SCO3058 Dipeptidase, Streptomyces coelicolor

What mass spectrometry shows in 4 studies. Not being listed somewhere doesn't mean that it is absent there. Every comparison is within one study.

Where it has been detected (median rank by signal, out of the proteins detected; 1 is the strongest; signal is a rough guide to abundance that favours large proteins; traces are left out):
• cultured cells	rank 450 of 1900 (4 studies, 220 to 550)

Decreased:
• strain 2H1I vs wild type [Streptomyces coelicolor colonies grown on SFM agar]: 1.6× (n=3)
• strain 9H1A vs wild type [Streptomyces coelicolor colonies grown on SFM agar]: 1.8× (n=3)